NUP133, Nuclear pore complex protein Nup133, Homo sapiens (entries 1 to 229 of 916)

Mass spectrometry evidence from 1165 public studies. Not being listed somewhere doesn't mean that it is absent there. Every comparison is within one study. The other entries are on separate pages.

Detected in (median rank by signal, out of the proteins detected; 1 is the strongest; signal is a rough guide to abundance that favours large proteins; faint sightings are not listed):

• cervical squamous cell carcinoma cells  no. 320 of 6300 (1 study)
• stem cell-derived cardiomyocyte aggregates  no. 260 of 4000 (1 study)
• stem cell-derived cerebral organoids  no. 390 of 5600 (1 study)
• SNU-C5 cells (Homo sapiens with Escherichia coli)  no. 510 of 9100 (1 study)
• KYSE-270 cells  no. 490 of 8300 (1 study)
• OCI-Ly1 cells  no. 500 of 7900 (1 study)
• MDA-MB-231-LM2 cells  no. 420 of 5600 (1 study)
• NCI-H1568 cells  no. 480 of 7200 (1 study)
• SNU-C5 cells  no. 510 of 8000 (1 study)
• K029A cells  no. 480 of 6600 (1 study)
• Hep3B2.1-7 cells  no. 490 of 6600 (1 study)
• TIG-3 cells  no. 490 of 6700 (1 study)
• embryonic stem cells  no. 520 of 7100 (6 studies, 280 to 2100)
• low-grade serous ovarian cancer cells  no. 360 of 3400 (1 study)
• KBM-7 cells  no. 540 of 7500 (1 study)
• iPSC-derived neuronal cells  no. 550 of 7600 (1 study)
• iPSC-derived neural cells  no. 570 of 8300 (1 study)
• MEL202 R625G-DEG cells  no. 560 of 7900 (1 study)
• D283 Med cells  no. 630 of 9600 (1 study)
• MCF7 and T47D cells  no. 560 of 7400 (1 study)
• acute myeloid leukemia cells  no. 430 of 4300 (1 study)
• prostate tumor orthograft (Homo sapiens with Mus musculus)  no. 360 of 3000 (1 study)
• A549 cells (Homo sapiens with Human adenovirus C serotype 5)  no. 490 of 5600 (1 study)
• SU.86.86 cells  no. 600 of 7900 (1 study)
• 293T cells (Homo sapiens with Severe acute respiratory syndrome coronavirus 2)  no. 590 of 7600 (1 study)
• Huh7 cells (Homo sapiens with MERS coronavirus)  no. 570 of 6900 (1 study)
• SNU-423 cells  no. 580 of 6600 (1 study)
• COR-L24 cells  no. 660 of 8500 (1 study)
• AGS cells  no. 520 of 5300 (3 studies, 340 to 1300)
• VM-Cub-1 cells  no. 360 of 2400 (1 study)
• N/TERT-1 keratinocytes  no. 620 of 6900 (1 study)
• NALM-6 cells  no. 680 of 8100 (1 study)
• TEX cells  no. 620 of 6800 (1 study)
• BT-20 cells  no. 680 of 8100 (1 study)
• urothelial tumoroids  no. 470 of 3800 (1 study)
• 1BR3-hTERT cells  no. 700 of 7400 (1 study)
• testis  no. 620 of 5700 (1 study)
• fibroblasts (Homo sapiens with Human betaherpesvirus 5)  no. 690 of 6900 (1 study)
• GP2d cells  no. 650 of 6200 (1 study)
• embryoid bodies  no. 710 of 7200 (1 study)
• TT cells  no. 750 of 8100 (1 study)
• LS180 cells  no. 880 of 11000 (1 study)
• HBLAK cells  no. 420 of 2400 (1 study)
• JJN-3 cells  no. 790 of 8400 (1 study)
• iPS cells  no. 500 of 3400 (5 studies, 380 to 1700)
• giant cell tumor of bone cells  no. 720 of 7000 (1 study)
• fibroblasts (Homo sapiens with Murine respirovirus)  no. 740 of 7300 (1 study)
• GSC456 glioblastoma stem cells  no. 750 of 7000 (1 study)
• HFFF2 cells (Homo sapiens with Human betaherpesvirus 5)  no. 740 of 6800 (1 study)
• 1321N1 cells  no. 940 of 11000 (1 study)
• RH36 cells  no. 600 of 4300 (1 study)
• SCaBER cells  no. 680 of 5400 (1 study)
• cultured breast cell line  no. 770 of 6900 (1 study)
• A549-hACE2 cells (Homo sapiens with Severe acute respiratory syndrome coronavirus 2)  no. 760 of 6700 (1 study)
• A549-hACE2 cells  no. 760 of 6700 (1 study)
• LM3 cells  no. 680 of 5300 (1 study)
• nasal mucosa  no. 600 of 4000 (1 study)
• tumor pericytes  no. 720 of 5600 (1 study)
• SCC13 cells  no. 630 of 4400 (1 study)
• iPSC-derived cardiac cells  no. 810 of 6800 (1 study)
• SF188 cells  no. 520 of 2800 (1 study)
• Merkel cell carcinoma xenograft tumor (Homo sapiens with Mus musculus)  no. 1000 of 11000 (1 study)
• OV231 cells  no. 850 of 7200 (1 study)
• HFFF-TERT fibroblasts (Homo sapiens with Human betaherpesvirus 5)  no. 840 of 7000 (2 studies, 570 to 1100)
• HL-60 cells  no. 740 of 5400 (5 studies, 530 to 1800)
• urothelial tumor cells  no. 620 of 3700 (1 study)
• LM2 cells  no. 880 of 7400 (1 study)
• NCI-H929 cells  no. 950 of 8500 (1 study)
• Huh7 cells (Homo sapiens with SARS coronavirus)  no. 830 of 6500 (1 study)
• naive pluripotent stem cells  no. 680 of 4300 (1 study)
• Panc 10.05 cells  no. 780 of 5500 (1 study)
• Hs 578T cells  no. 790 of 5600 (2 studies, 680 to 900)
• Flp-In T-REx 293 cells  no. 980 of 8300 (1 study)
• osteosarcoma cells  no. 910 of 7100 (1 study)
• proximal tubular epithelial cells  no. 870 of 6400 (1 study)
• MOLT-4 cells  no. 820 of 5600 (2 studies)
• Ewing sarcoma xenograft tumors (Homo sapiens with Mus musculus)  no. 820 of 5600 (1 study)
• HMC3 cells  no. 990 of 8100 (2 studies, 960 to 1000)
• 293T cells  no. 830 of 5400 (2 studies, 580 to 1100)
• LNCaP AI cells  no. 930 of 6700 (1 study)
• bladder cancer cell lines  no. 800 of 4900 (1 study)
• fibroblasts (Homo sapiens with human cytomegalovirus)  no. 930 of 6600 (1 study)
• cancer cell lines  no. 950 of 6900 (2 studies, 420 to 1500)
• A549 cells (Homo sapiens with Simian adenovirus Y25 with Severe acute respiratory syndrome coronavirus 2)  no. 920 of 6400 (1 study)
• Mast97 cells  no. 1100 of 8700 (1 study)
• HPAC cells  no. 920 of 6100 (1 study)
• myotubes  no. 820 of 4800 (1 study)
• lymphoma cell lines  no. 1100 of 9100 (1 study)
• cultured cancer cells  no. 1100 of 8300 (1 study)
• A673 cells  no. 910 of 5900 (2 studies, 860 to 960)
• AML blasts  no. 910 of 5800 (2 studies, 700 to 1100)
• MUTZ-3 cells  no. 770 of 4200 (1 study)
• ovarian clear cell carcinoma cells  no. 940 of 6100 (1 study)
• urothelial cells (Homo sapiens with BK polyomavirus)  no. 1000 of 7500 (1 study)
• NCI-H660 cells  no. 1200 of 9500 (1 study)
• hCMEC/D3 cells  no. 900 of 5500 (2 studies, 46 to 1800)
• KG-1 cells  no. 950 of 6000 (1 study)
• peripheral blood mononuclear cells  no. 960 of 6100 (4 studies, 400 to 3300)
• urothelial cells  no. 1100 of 7500 (1 study)
• SW1710 cells  no. 620 of 2500 (1 study)
• differentiated neural progenitor cells  no. 950 of 5900 (1 study)
• A549 cells (Homo sapiens with Influenza A virus)  no. 1000 of 7100 (4 studies, 960 to 2000)
• induced pluripotent stem cells  no. 1000 of 7000 (20 studies, middle half 810 to 1400)
• peripheral blood AML blasts  no. 920 of 5500 (1 study)
• SK-N-BE(2) cells (Homo sapiens with Human alphaherpesvirus 3)  no. 920 of 5600 (1 study)
• HSMM-C3 cells  no. 800 of 4100 (1 study)
• T-REx-293 cells  no. 1000 of 7100 (2 studies, 690 to 1400)
• renal proximal tubular epithelial cells (Homo sapiens with BK polyomavirus)  no. 1100 of 7500 (1 study)
• U1 cells (Homo sapiens with Human immunodeficiency virus 1)  no. 1000 of 6400 (1 study)
• ML-2 cells  no. 960 of 5800 (1 study)
• A549 cells (Homo sapiens with Influenza B virus)  no. 920 of 5300 (1 study)
• NT2-D1 cells  no. 880 of 4800 (1 study)
• THP-1 macrophages (Homo sapiens with Vaccinia virus)  no. 1100 of 7200 (1 study)
• renal proximal tubular epithelial cells  no. 1100 of 7500 (1 study)
• MAST109 cells  no. 1200 of 8700 (1 study)
• HaCaT cells (Homo sapiens with Human alphaherpesvirus 1)  no. 970 of 5800 (1 study)
• CHP-212 cells  no. 560 of 1900 (1 study)
• T-ALL cells  no. 1100 of 7500 (1 study)
• RT-112 cells  no. 650 of 2600 (1 study)
• lentoid bodies  no. 1200 of 8700 (1 study)
• HCCLM3 cells  no. 990 of 5800 (1 study)
• A549-ACE2 cells  no. 980 of 5700 (3 studies, 570 to 1200)
• Huh7 cells  no. 1100 of 7300 (10 studies, middle half 940 to 1500)
• HT-1080 cells  no. 930 of 5000 (5 studies, 680 to 3000)
• T2 cells  no. 910 of 4700 (1 study)
• glioma stem cells  no. 1100 of 7000 (3 studies, 940 to 2200)
• PLB-985 cells  no. 1000 of 5900 (1 study)
• HLE-B3 cells  no. 910 of 4600 (1 study)
• peripheral blood leukemia cells  no. 1000 of 5600 (3 studies, 990 to 1100)
• SUM159PT cells  no. 1000 of 5600 (5 studies, 530 to 2300)
• OCI-AML5 cells  no. 1000 of 5900 (1 study)
• T24 cells  no. 1000 of 5700 (3 studies, 390 to 1700)
• colorectal cancer organoids  no. 1100 of 6200 (3 studies, 330 to 2800)
• A431 cells  no. 1200 of 8000 (2 studies, 980 to 1400)
• RC-K8 cells  no. 1200 of 7800 (1 study)
• C-28/I2 cells  no. 840 of 3800 (1 study)
• BT-549 cells  no. 1000 of 5900 (4 studies, 860 to 2400)
• gastric cancer cell lines  no. 1200 of 7500 (1 study)
• SW1990 cells  no. 1100 of 7000 (1 study)
• iPSC-derived cardioids  no. 930 of 4600 (1 study)
• prostate cancer cells  no. 1300 of 8400 (2 studies, 880 to 1600)
• iPSC-derived retinal pigment epithelium  no. 1200 of 7600 (1 study)
• HFFF2 cells  no. 1100 of 6700 (1 study)
• KM12L4a cells  no. 1000 of 5600 (1 study)
• RS4;11 cells  no. 1100 of 5800 (1 study)
• OCI-AML2 cells  no. 1000 of 5200 (2 studies, 970 to 1000)
• A549-ACE2 cells (Homo sapiens with Severe acute respiratory syndrome coronavirus 2)  no. 1000 of 5700 (3 studies, 600 to 1200)
• Patu-T cells  no. 730 of 2800 (1 study)
• THP-1 cells (Homo sapiens with Semliki Forest virus)  no. 980 of 4900 (1 study)
• trophectoderm-like cells  no. 1300 of 8600 (1 study)
• NB1 cells  no. 1300 of 8300 (2 studies, 690 to 1900)
• RD cells  no. 1200 of 7700 (2 studies, 820 to 1600)
• HEK293T cells (Homo sapiens with Severe acute respiratory syndrome coronavirus 2)  no. 1000 of 5200 (1 study)
• kidney tubular epithelial cells  no. 1300 of 9200 (1 study)
• WM239A cells  no. 1200 of 7200 (1 study)
• OMM2.3 cells  no. 810 of 3300 (1 study)
• BJ-5ta cells  no. 1100 of 6400 (1 study)
• neural stem cells  no. 1300 of 8400 (2 studies, 1000 to 1600)
• umbilical vein endothelial cells  no. 1100 of 5600 (4 studies, 750 to 1800)
• KG-1a cells  no. 1100 of 6000 (1 study)
• AMO-1 cells  no. 1000 of 5300 (1 study)
• U937 cells  no. 1100 of 5400 (6 studies, 920 to 1500)
• RKO cells  no. 1100 of 5600 (8 studies, middle half 980 to 1200)
• SIG-M5 cells  no. 1100 of 5800 (1 study)
• Ewing sarcoma cells  no. 1200 of 7300 (1 study)
• KCNR cells  no. 1400 of 8700 (1 study)
• organotypic epidermis  no. 1200 of 6700 (1 study)
• SET-2 cells  no. 1100 of 5900 (1 study)
• iPSC-derived podocytes  no. 850 of 3400 (1 study)
• medulloblastoma  no. 1300 of 7700 (2 studies, 1100 to 1500)
• CD4+ T cells  no. 1300 of 7700 (3 studies, 640 to 1600)
• HAP1 cells  no. 1200 of 7000 (12 studies, middle half 510 to 1300)
• SW1463 cells  no. 1400 of 8600 (1 study)
• MIA PaCa-2 cells  no. 1200 of 6100 (9 studies, middle half 940 to 1300)
• SKOV3-IP1 cells  no. 1200 of 6300 (1 study)
• A2780 cells  no. 1300 of 7300 (3 studies, 920 to 1900)
• PL-21 cells  no. 1100 of 5700 (1 study)
• Mono-Mac-6 cells  no. 1200 of 6000 (1 study)
• memory T cells  no. 1100 of 5500 (1 study)
• 2-cell embryo  no. 1200 of 6100 (1 study)
• MM6 cells  no. 1200 of 5900 (1 study)
• LS174T cells  no. 1000 of 4700 (2 studies, 700 to 1400)
• hematopoietic stem cells  no. 900 of 3500 (1 study)
• H4 cells  no. 1100 of 5100 (1 study)
• 22Rv1 cells  no. 1100 of 5100 (8 studies, middle half 860 to 1700)
• HFFF-TERT fibroblasts  no. 1300 of 6900 (2 studies, 770 to 1800)
• SH-SY5Y cells  no. 1300 of 7100 (15 studies, middle half 810 to 1500)
• mesenchymal stem cells  no. 1300 of 6900 (2 studies, 890 to 1700)
• H9 embryonic stem cells  no. 1000 of 4600 (1 study)
• HCT116 cells  no. 1100 of 5300 (33 studies, middle half 900 to 1400)
• SW480 cells  no. 1300 of 6700 (8 studies, middle half 1100 to 1700)
• neuroblastoma cells  no. 810 of 2700 (2 studies, 780 to 830)
• astrocytes (Homo sapiens with Human immunodeficiency virus 1 with Severe acute respiratory syndrome coronavirus 2)  no. 1200 of 5600 (1 study)
• SD-1 cells  no. 1200 of 5700 (1 study)
• HFFF-TERT fibroblasts (Homo sapiens with Vaccinia virus)  no. 1300 of 6900 (2 studies, 770 to 1800)
• glioblastoma cells  no. 1200 of 6400 (5 studies, 870 to 2800)
• NB4 cells  no. 1100 of 4900 (2 studies, 960 to 1200)
• CD4+ CAR-T cells  no. 1100 of 5100 (1 study)
• OVCAR-3 cells  no. 1500 of 8700 (2 studies, 1100 to 1800)
• UT-7 cells  no. 1200 of 5900 (1 study)
• QBI-293 cells  no. 1300 of 7000 (1 study)
• iPSC-derived astrocytes (Homo sapiens with JC polyomavirus)  no. 1400 of 7600 (1 study)
• HaCaT cells  no. 1100 of 4900 (6 studies, 940 to 1600)
• Calu-3 cells  no. 1400 of 7400 (2 studies, 740 to 2000)
• bone marrow stromal stem cells  no. 960 of 3700 (1 study)
• naive T cells  no. 1200 of 5400 (1 study)
• lymphoblastoid cells  no. 950 of 3600 (2 studies, 600 to 1300)
• HUVEC-CS cells  no. 1200 of 5900 (1 study)
• MKL-1 cells (Homo sapiens with Merkel cell polyomavirus)  no. 1000 of 3900 (1 study)
• CD34+ bone marrow cells  no. 1000 of 4100 (1 study)
• PEO1 cells  no. 1300 of 6300 (1 study)
• A549-ACE2 cells (Homo sapiens with Severe acute respiratory syndrome-related coronavirus)  no. 1200 of 5700 (1 study)
• cancer-associated fibroblasts  no. 1300 of 6700 (2 studies, 600 to 2000)
• SW620 cells  no. 1300 of 6500 (5 studies, 970 to 2400)
• MO3.13 cells  no. 700 of 1800 (4 studies, 230 to 1200)
• medulloblastoma tumor  no. 1500 of 8300 (1 study)
• A549 cells  no. 1300 of 6300 (27 studies, middle half 970 to 1900)
• Flp-In 293 cells  no. 1400 of 7700 (1 study)
• ACH-3P cells  no. 830 of 2600 (1 study)
• MFM223 and MDA-MB-231 cells  no. 1400 of 6900 (1 study)
• fibroblasts  no. 1200 of 5700 (6 studies, 730 to 3200)
• HEK293 Flp-In cells  no. 1500 of 8400 (1 study)
• PC-3 cells  no. 1200 of 5800 (10 studies, middle half 1100 to 1500)
• osteoblasts  no. 1400 of 7100 (1 study)
• HepAD38 cells  no. 1100 of 4400 (1 study)
• SK-N-SH cells  no. 940 of 3300 (1 study)
• OV81.2 cells  no. 1400 of 7200 (1 study)
• OVCAR-8 cells  no. 1300 of 6300 (2 studies, 640 to 2000)
• iPSC-derived myoblasts  no. 1200 of 5700 (1 study)